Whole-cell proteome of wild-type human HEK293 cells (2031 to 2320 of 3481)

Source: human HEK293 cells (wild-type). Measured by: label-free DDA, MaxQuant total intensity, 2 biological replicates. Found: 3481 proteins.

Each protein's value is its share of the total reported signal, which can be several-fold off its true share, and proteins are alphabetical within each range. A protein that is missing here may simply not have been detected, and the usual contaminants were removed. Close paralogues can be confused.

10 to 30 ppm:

| gene name | protein id | protein |
| --- | --- | --- |
| AATF | Q9NY61 | Protein AATF |
| ABI1 | Q8IZP0 | Abl interactor 1 |
| ACADM | P11310 | Medium-chain specific acyl-CoA dehydrogenase, mitochondrial |
| ACBD3 | Q9H3P7 | Golgi resident protein GCP60 |
| ACYP1 | P07311 | Acylphosphatase-1 |
| ADNP | Q9H2P0 | Activity-dependent neuroprotector homeobox protein |
| AGFG1 | P52594 | Arf-GAP domain and FG repeat-containing protein 1 |
| AGL | P35573 | Glycogen debranching enzyme |
| ALDH3A2 | P51648 | Aldehyde dehydrogenase family 3 member A2 |
| ALDH5A1 | P51649 | Succinate-semialdehyde dehydrogenase, mitochondrial |
| AP3S1 | Q92572 | AP-3 complex subunit sigma-1 |
| APOBEC3C | Q9NRW3 | DNA dC->dU-editing enzyme APOBEC-3C |
| ARF6 | P62330 | ADP-ribosylation factor 6 |
| ARFIP1 | P53367 | Arfaptin-1 |
| ARID1A | O14497 | AT-rich interactive domain-containing protein 1A |
| ARL6IP5 | O75915 | PRA1 family protein 3 |
| AS3MT | Q9HBK9 | Arsenite methyltransferase |
| ATP6V1F | Q16864 | V-type proton ATPase subunit F |
| BACC1 | Q8IXM2 | BPTF-associated chromatin complex component 1 |
| BID | P55957 | BH3-interacting domain death agonist |
| BRAT1 | Q6PJG6 | Integrator complex assembly factor BRAT1 |
| C11orf98 | E9PRG8 | Uncharacterized protein C11orf98 |
| C1orf122 | Q6ZSJ8 | Uncharacterized protein C1orf122 |
| CA2 | P00918 | Carbonic anhydrase 2 |
| CAB39 | Q9Y376 | Calcium-binding protein 39 |
| CAMK1 | Q14012 | Calcium/calmodulin-dependent protein kinase type 1 |
| CARM1 | Q86X55 | Histone-arginine methyltransferase CARM1 |
| CBR3 | O75828 | Carbonyl reductase [NADPH] 3 |
| CCDC117 | Q8IWD4 | Coiled-coil domain-containing protein 117 |
| CCNB1 | P14635 | G2/mitotic-specific cyclin-B1 |
| CD9 | P21926 | CD9 antigen |
| CDC27 | P30260 | Cell division cycle protein 27 homolog |
| CDC42BPB | Q9Y5S2 | Serine/threonine-protein kinase MRCK beta |
| CDK5RAP3 | Q96JB5 | CDK5 regulatory subunit-associated protein 3 |
| CETN2 | P41208 | Centrin-2 |
| CHAF1B | Q13112 | Chromatin assembly factor 1 subunit B |
| CHERP | Q8IWX8 | Calcium homeostasis endoplasmic reticulum protein |
| CIAO2B | Q9Y3D0 | Cytosolic iron-sulfur assembly component 2B |
| CKS1B | P61024 | Cyclin-dependent kinases regulatory subunit 1 |
| CLPTM1 | O96005 | Putative lipid scramblase CLPTM1 |
| COASY | Q13057 | Bifunctional coenzyme A synthase |
| COIL | P38432 | Coilin |
| COMMD4 | Q9H0A8 | COMM domain-containing protein 4 |
| COPS7A | Q9UBW8 | COP9 signalosome complex subunit 7a |
| COX6A1 | P12074 | Cytochrome c oxidase subunit 6A1, mitochondrial |
| CPSF1 | Q10570 | Cleavage and polyadenylation specificity factor subunit 1 |
| CPSF2 | Q9P2I0 | Cleavage and polyadenylation specificity factor subunit 2 |
| CPT2 | P23786 | Carnitine O-palmitoyltransferase 2, mitochondrial |
| CRABP2 | P29373 | Cellular retinoic acid-binding protein 2 |
| CTCF | P49711 | Transcriptional repressor CTCF |
| CTR9 | Q6PD62 | RNA polymerase-associated protein CTR9 homolog |
| CTSA | P10619 | Lysosomal protective protein |
| DCPS | Q96C86 | m7GpppX diphosphatase |
| DDX23 | Q9BUQ8 | Probable ATP-dependent RNA helicase DDX23 |
| DDX24 | Q9GZR7 | ATP-dependent RNA helicase DDX24 |
| DDX47 | Q9H0S4 | Probable ATP-dependent RNA helicase DDX47 |
| DDX52 | Q9Y2R4 | Probable ATP-dependent RNA helicase DDX52 |
| DERA | Q9Y315 | Deoxyribose-phosphate aldolase |
| DHX8 | Q14562 | ATP-dependent RNA helicase DHX8 |
| DIDO1 | Q9BTC0 | Death-inducer obliterator 1 |
| DNAJC2 | Q99543 | DnaJ homolog subfamily C member 2 |
| DOCK7 | Q96N67 | Dedicator of cytokinesis protein 7 |
| DRG2 | P55039 | Developmentally-regulated GTP-binding protein 2 |
| DSG2 | Q14126 | Desmoglein-2 |
| DVL2 | O14641 | Segment polarity protein dishevelled homolog DVL-2 |
| DYNLT1 | P63172 | Dynein light chain Tctex-type 1 |
| EI24 | O14681 | Etoposide-induced protein 2.4 homolog |
| EIF4EBP1 | Q13541 | Eukaryotic translation initiation factor 4E-binding protein 1 |
| EIF4G3 | O43432 | Eukaryotic translation initiation factor 4 gamma 3 |
| ELP3 | Q9H9T3 | Elongator complex protein 3 |
| EMC2 | Q15006 | ER membrane protein complex subunit 2 |
| EMG1 | Q92979 | Ribosomal RNA small subunit methyltransferase NEP1 |
| ENPP1 | P22413 | Ectonucleotide pyrophosphatase/phosphodiesterase family member 1 |
| ERC1 | Q8IUD2 | ELKS/Rab6-interacting/CAST family member 1 |
| ERLIN1 | O75477 | Erlin-1 |
| ESYT2 | A0FGR8 | Extended synaptotagmin-2 |
| EXOC2 | Q96KP1 | Exocyst complex component 2 |
| EXOSC6 | Q5RKV6 | Exosome complex component MTR3 |
| EXOSC8 | Q96B26 | Exosome complex component RRP43 |
| EXOSC9 | Q06265 | Exosome complex component RRP45 |
| FADS1 | O60427 | Acyl-CoA (8-3)-desaturase |
| FAM114A2 | Q9NRY5 | Protein FAM114A2 |
| FDX1 | P10109 | Adrenodoxin, mitochondrial |
| FIS1 | Q9Y3D6 | Mitochondrial fission 1 protein |
| FLOT2 | Q14254 | Flotillin-2 |
| FNTA | P49354 | Protein farnesyltransferase/geranylgeranyltransferase type-1 subunit alpha |
| GABPA | Q06546 | GA-binding protein alpha chain |
| GADD45GIP1 | Q8TAE8 | Large ribosomal subunit protein mL64 |
| GALE | Q14376 | UDP-glucose 4-epimerase |
| GALM | Q96C23 | Galactose mutarotase |
| GATAD2A | Q86YP4 | Transcriptional repressor p66-alpha |
| GCDH | Q92947 | Glutaryl-CoA dehydrogenase, mitochondrial |
| GCLM | P48507 | Glutamate--cysteine ligase regulatory subunit |
| GEMIN4 | P57678 | Gem-associated protein 4 |
| GFM1 | Q96RP9 | Elongation factor G, mitochondrial |
| GGA1 | Q9UJY5 | ADP-ribosylation factor-binding protein GGA1 |
| GINS3 | Q9BRX5 | DNA replication complex GINS protein PSF3 |
| GINS4 | Q9BRT9 | DNA replication complex GINS protein SLD5 |
| GLG1 | Q92896 | Golgi apparatus protein 1 |
| GLRX | P35754 | Glutaredoxin-1 |
| GLRX5 | Q86SX6 | Glutaredoxin-related protein 5, mitochondrial |
| GLYR1 | Q49A26 | Cytokine-like nuclear factor N-PAC |
| GNL2 | Q13823 | Nucleolar GTP-binding protein 2 |
| GPSM1 | Q86YR5 | G-protein-signaling modulator 1 |
| GSN | P06396 | Gelsolin |
| GTF2F1 | P35269 | General transcription factor IIF subunit 1 |
| GYG1 | P46976 | Glycogenin-1 |
| HDGFL3 | Q9Y3E1 | Hepatoma-derived growth factor-related protein 3 |
| HELLS | Q9NRZ9 | Lymphoid-specific helicase |
| HIKESHI | Q53FT3 | Protein Hikeshi |
| HK2 | P52789 | Hexokinase-2 |
| HLA-A | P04439 | HLA class I histocompatibility antigen, A alpha chain |
| HNRNPLL | Q8WVV9 | Heterogeneous nuclear ribonucleoprotein L-like |
| HS1BP3 | Q53T59 | HCLS1-binding protein 3 |
| HSD17B11 | Q8NBQ5 | Estradiol 17-beta-dehydrogenase 11 |
| IER3IP1 | Q9Y5U9 | Immediate early response 3-interacting protein 1 |
| ILVBL | A1L0T0 | 2-hydroxyacyl-CoA lyase 2 |
| IRF3 | Q14653 | Interferon regulatory factor 3 |
| ISOC2 | Q96AB3 | Isochorismatase domain-containing protein 2 |
| IWS1 | Q96ST2 | Protein IWS1 homolog |
| JUP | P14923 | Junction plakoglobin |
| KRI1 | Q8N9T8 | Protein KRI1 homolog |
| LAMC1 | P11047 | Laminin subunit gamma-1 |
| LAMP1 | P11279 | Lysosome-associated membrane glycoprotein 1 |
| LARP4B | Q92615 | La-related protein 4B |
| LIMA1 | Q9UHB6 | LIM domain and actin-binding protein 1 |
| LRRFIP1 | Q32MZ4 | Leucine-rich repeat flightless-interacting protein 1 |
| LSM6 | P62312 | U6 snRNA-associated Sm-like protein LSm6 |
| MACROH2A2 | Q9P0M6 | Core histone macro-H2A.2 |
| MAGT1 | Q9H0U3 | Dolichyl-diphosphooligosaccharide--protein glycosyltransferase subunit MAGT1 |
| MAP2K1 | Q02750 | Dual specificity mitogen-activated protein kinase kinase 1 |
| MCRIP1 | C9JLW8 | Mapk-regulated corepressor-interacting protein 1 |
| MIEN1 | Q9BRT3 | Migration and invasion enhancer 1 |
| MLF2 | Q15773 | Myeloid leukemia factor 2 |
| MMAB | Q96EY8 | Corrinoid adenosyltransferase MMAB |
| MMS19 | Q96T76 | MMS19 nucleotide excision repair protein homolog |
| MMTAG2 | Q9BU76 | Multiple myeloma tumor-associated protein 2 |
| MOGS | Q13724 | Mannosyl-oligosaccharide glucosidase |
| MORF4L1 | Q9UBU8 | Mortality factor 4-like protein 1 |
| MPG | P29372 | DNA-3-methyladenine glycosylase |
| MRFAP1 | Q9Y605 | MORF4 family-associated protein 1 |
| MRPL24 | Q96A35 | Large ribosomal subunit protein uL24m |
| MRPL28 | Q13084 | Large ribosomal subunit protein bL28m |
| MRPL3 | P09001 | Large ribosomal subunit protein uL3m |
| MRPL45 | Q9BRJ2 | Large ribosomal subunit protein mL45 |
| MRPL48 | Q96GC5 | Large ribosomal subunit protein mL48 |
| MRPL53 | Q96EL3 | Large ribosomal subunit protein mL53 |
| MRPL54 | Q6P161 | Large ribosomal subunit protein mL54 |
| MRPS2 | Q9Y399 | Small ribosomal subunit protein uS2m |
| MRPS21 | P82921 | Small ribosomal subunit protein bS21m |
| MRPS27 | Q92552 | Small ribosomal subunit protein mS27 |
| MRPS28 | Q9Y2Q9 | Small ribosomal subunit protein bS1m |
| MRPS31 | Q92665 | Small ribosomal subunit protein mS31 |
| MRPS34 | P82930 | Small ribosomal subunit protein mS34 |
| MRRF | Q96E11 | Ribosome-recycling factor, mitochondrial |
| MTA1 | Q13330 | Metastasis-associated protein MTA1 |
| MTARC1/MTARC2 | Q5VT66 | Mitochondrial amidoxime-reducing component 1 |
| MTHFD2 | P13995 | Bifunctional methylenetetrahydrofolate dehydrogenase/cyclohydrolase, mitochondrial |
| NAA40 | Q86UY6 | N-alpha-acetyltransferase 40 |
| NCAPD3 | P42695 | Condensin-2 complex subunit D3 |
| NCBP2 | P52298 | Nuclear cap-binding protein subunit 2 |
| NDUFA11 | Q86Y39 | NADH dehydrogenase [ubiquinone] 1 alpha subcomplex subunit 11 |
| NDUFS5 | O43920 | NADH dehydrogenase [ubiquinone] iron-sulfur protein 5 |
| NDUFS7 | O75251 | NADH dehydrogenase [ubiquinone] iron-sulfur protein 7, mitochondrial |
| NEFL | P07196 | Neurofilament light polypeptide |
| NENF | Q9UMX5 | Neudesin |
| NES | P48681 | Nestin |
| NHP2 | Q9NX24 | H/ACA ribonucleoprotein complex subunit 2 |
| NIPSNAP2 | O75323 | Protein NipSnap homolog 2 |
| NLE1 | Q9NVX2 | Notchless protein homolog 1 |
| NOC2L | Q9Y3T9 | Nucleolar complex protein 2 homolog |
| NOP14 | P78316 | Nucleolar protein 14 |
| NOP53 | Q9NZM5 | Ribosome biogenesis protein NOP53 |
| NOSIP | Q9Y314 | Nitric oxide synthase-interacting protein |
| NT5C2 | P49902 | Cytosolic purine 5'-nucleotidase |
| NT5DC1 | Q5TFE4 | 5'-nucleotidase domain-containing protein 1 |
| NUDCD3 | Q8IVD9 | NudC domain-containing protein 3 |
| NUDT2 | P50583 | Bis(5'-nucleosyl)-tetraphosphatase [asymmetrical] |
| NUP188 | Q5SRE5 | Nucleoporin NUP188 |
| ORC3 | Q9UBD5 | Origin recognition complex subunit 3 |
| PAPSS2 | O95340 | Bifunctional 3'-phosphoadenosine 5'-phosphosulfate synthase 2 |
| PARN | O95453 | Poly(A)-specific ribonuclease PARN |
| PATL1 | Q86TB9 | Protein PAT1 homolog 1 |
| PAXX | Q9BUH6 | Protein PAXX |
| PC | P11498 | Pyruvate carboxylase, mitochondrial |
| PCYT1A/PCYT1B | P49585 | Choline-phosphate cytidylyltransferase A |
| PDCD10 | Q9BUL8 | Programmed cell death protein 10 |
| PDLIM3 | Q53GG5 | PDZ and LIM domain protein 3 |
| PEX14 | O75381 | Peroxisomal membrane protein PEX14 |
| PGRMC2 | O15173 | Membrane-associated progesterone receptor component 2 |
| PKN1 | Q16512 | Serine/threonine-protein kinase N1 |
| PLAA | Q9Y263 | Phospholipase A-2-activating protein |
| PLCB3 | Q01970 | 1-phosphatidylinositol 4,5-bisphosphate phosphodiesterase beta-3 |
| PLOD1 | Q02809 | Procollagen-lysine,2-oxoglutarate 5-dioxygenase 1 |
| PLSCR1 | O15162 | Phospholipid scramblase 1 |
| PNO1 | Q9NRX1 | RNA-binding protein PNO1 |
| PNPO | Q9NVS9 | Pyridoxine-5'-phosphate oxidase |
| PNPT1 | Q8TCS8 | Polyribonucleotide nucleotidyltransferase 1, mitochondrial |
| POLR1A | O95602 | DNA-directed RNA polymerase I subunit RPA1 |
| POLR1G | O15446 | DNA-directed RNA polymerase I subunit RPA34 |
| POP1 | Q99575 | Ribonucleases P/MRP protein subunit POP1 |
| POR | P16435 | NADPH--cytochrome P450 reductase |
| PPM1A | P35813 | Protein phosphatase 1A |
| PPM1F | P49593 | Protein phosphatase 1F |
| PPP3R1 | P63098 | Calcineurin subunit B type 1 |
| PPP6R2 | O75170 | Serine/threonine-protein phosphatase 6 regulatory subunit 2 |
| PRKAG1 | P54619 | 5'-AMP-activated protein kinase subunit gamma-1 |
| PRP4K | Q13523 | Serine/threonine-protein kinase PRP4 homolog |
| PRPF38A | Q8NAV1 | Pre-mRNA-splicing factor 38A |
| PRPSAP1 | Q14558 | Phosphoribosyl pyrophosphate synthase-associated protein 1 |
| PRRC1 | Q96M27 | Protein PRRC1 |
| PSMG2 | Q969U7 | Proteasome assembly chaperone 2 |
| PTBP3 | O95758 | Polypyrimidine tract-binding protein 3 |
| PTGES2 | Q9H7Z7 | Prostaglandin E synthase 2 |
| PTGFRN | Q9P2B2 | Prostaglandin F2 receptor negative regulator |
| PTPRF | P10586 | Receptor-type tyrosine-protein phosphatase F |
| PTRH2 | Q9Y3E5 | Peptidyl-tRNA hydrolase 2, mitochondrial |
| PUS7 | Q96PZ0 | Pseudouridylate synthase 7 homolog |
| QPRT | Q15274 | Nicotinate-nucleotide pyrophosphorylase [carboxylating] |
| QRICH1 | Q2TAL8 | Transcriptional regulator QRICH1 |
| RAB13 | P51153 | Ras-related protein Rab-13 |
| RAB3GAP1 | Q15042 | Rab3 GTPase-activating protein catalytic subunit |
| RABEP1 | Q15276 | Rab GTPase-binding effector protein 1 |
| RASA1 | P20936 | Ras GTPase-activating protein 1 |
| RBBP9 | O75884 | Serine hydrolase RBBP9 |
| RBM15 | Q96T37 | RNA-binding protein 15 |
| RCL1 | Q9Y2P8 | RNA 3'-terminal phosphate cyclase-like protein |
| RDH11 | Q8TC12 | Retinol dehydrogenase 11 |
| RGS10 | O43665 | Regulator of G-protein signaling 10 |
| RIF1 | Q5UIP0 | Telomere-associated protein RIF1 |
| RIMOC1 | A6NDU8 | RAB7A-interacting MON1-CCZ1 complex subunit 1 |
| RIOK2 | Q9BVS4 | Serine/threonine-protein kinase RIO2 |
| RNASEH2A | O75792 | Ribonuclease H2 subunit A |
| RNASEH2B | Q5TBB1 | Ribonuclease H2 subunit B |
| RP1 | P56715 | Oxygen-regulated protein 1 |
| RPAP3 | Q9H6T3 | RNA polymerase II-associated protein 3 |
| RPL39P5/RPL39 | Q59GN2 | Putative ribosomal protein eL39-like 5 |
| RPRD1A | Q96P16 | Regulation of nuclear pre-mRNA domain-containing protein 1A |
| RPRD2 | Q5VT52 | Regulation of nuclear pre-mRNA domain-containing protein 2 |
| RRAGC/RRAGD | Q9HB90 | Ras-related GTP-binding protein C |
| RRAS2 | P62070 | Ras-related protein R-Ras2 |
| SAR1B | Q9Y6B6 | Small COPII coat GTPase SAR1B |
| SEPTIN8 | Q92599 | Septin-8 |
| SFXN3 | Q9BWM7 | Sideroflexin-3 |
| SLC25A4 | P12235 | ADP/ATP translocase 1 |
| SLC27A4 | Q6P1M0 | Long-chain fatty acid transport protein 4 |
| SLC7A5 | Q01650 | Large neutral amino acids transporter small subunit 1 |
| SMAD2 | Q15796 | Mothers against decapentaplegic homolog 2 |
| SMARCE1 | Q969G3 | SWI/SNF-related matrix-associated actin-dependent regulator of chromatin subfamily E member 1 |
| SPART | Q8N0X7 | Spartin |
| SPTBN2 | O15020 | Spectrin beta chain, non-erythrocytic 2 |
| SRPK2 | P78362 | SRSF protein kinase 2 |
| SYMPK | Q92797 | Symplekin |
| TEX10 | Q9NXF1 | Testis-expressed protein 10 |
| TIMM10 | P62072 | Mitochondrial import inner membrane translocase subunit Tim10 |
| TIMM17B | O60830 | Mitochondrial import inner membrane translocase subunit Tim17-B |
| TIMM8A | O60220 | Mitochondrial import inner membrane translocase subunit Tim8 A |
| TMED7 | Q9Y3B3 | Transmembrane emp24 domain-containing protein 7 |
| TMEM263 | Q8WUH6 | Transmembrane protein 263 |
| TMEM97 | Q5BJF2 | Sigma intracellular receptor 2 |
| TNPO2 | O14787 | Transportin-2 |
| TOR1AIP1 | Q5JTV8 | Torsin-1A-interacting protein 1 |
| TOR1AIP2 | Q8NFQ8 | Torsin-1A-interacting protein 2 |
| TP53RK | Q96S44 | EKC/KEOPS complex subunit TP53RK |
| TRIP12 | Q14669 | E3 ubiquitin-protein ligase TRIP12 |
| TRIP6 | Q15654 | Thyroid receptor-interacting protein 6 |
| TRMT1 | Q9NXH9 | tRNA (guanine(26)-N(2))-dimethyltransferase |
| TRMT6 | Q9UJA5 | tRNA (adenine(58)-N(1))-methyltransferase non-catalytic subunit TRM6 |
| TUBGCP2 | Q9BSJ2 | Gamma-tubulin complex component 2 |
| UAP1 | Q16222 | UDP-N-acetylhexosamine pyrophosphorylase |
| UBA5 | Q9GZZ9 | Ubiquitin-like modifier-activating enzyme 5 |
| UBE2Z | Q9H832 | Ubiquitin-conjugating enzyme E2 Z |
| UBE3C | Q15386 | Ubiquitin-protein ligase E3C |
| UBR5 | O95071 | E3 ubiquitin-protein ligase UBR5 |
| UCK2 | Q9BZX2 | Uridine-cytidine kinase 2 |
| UQCC2 | Q9BRT2 | Ubiquinol-cytochrome c reductase complex assembly factor 2 |
| USP22 | Q9UPT9 | Ubiquitin carboxyl-terminal hydrolase 22 |
| USP48 | Q86UV5 | Ubiquitin carboxyl-terminal hydrolase 48 |
| VASP | P50552 | Vasodilator-stimulated phosphoprotein |
| VMP1 | Q96GC9 | Vacuole membrane protein 1 |
| VPS45 | Q9NRW7 | Vacuolar protein sorting-associated protein 45 |
| WASHC2A | Q641Q2 | WASH complex subunit 2A |
| WDR45B | Q5MNZ6 | WD repeat domain phosphoinositide-interacting protein 3 |
| WDR70 | Q9NW82 | WD repeat-containing protein 70 |
| WIPI2 | Q9Y4P8 | WD repeat domain phosphoinositide-interacting protein 2 |
| WNK1 | Q9H4A3 | Serine/threonine-protein kinase WNK1 |
| YLPM1 | P49750 | YLP motif-containing protein 1 |
| ZCCHC3 | Q9NUD5 | Zinc finger CCHC domain-containing protein 3 |
| ZMYM3 | Q14202 | Zinc finger MYM-type protein 3 |
| ZNF622 | Q969S3 | Cytoplasmic 60S subunit biogenesis factor ZNF622 |